# Equus caballus PTRHD1 – peptidyl-tRNA hydrolase

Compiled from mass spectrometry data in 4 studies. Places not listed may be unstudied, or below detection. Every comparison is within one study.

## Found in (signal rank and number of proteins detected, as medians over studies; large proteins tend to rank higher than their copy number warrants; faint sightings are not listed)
left ventricle [rank 920 of 3600 (2 studies, 790 to 1100)]
left atrium [rank 960 of 3800 (2 studies, 900 to 1000)]
right atrium [rank 990 of 3900 (2 studies, 810 to 1200)]
right ventricle [rank 1200 of 4600 (1 study)]
articular cartilage [rank 1500 of 3000 (1 study)]
superficial digital flexor tendon [rank 2000 of 4600 (1 study)]
deep digital flexor tendon [rank 1900 of 3900 (1 study)]
common digital extensor tendon [rank 2100 of 3800 (1 study)]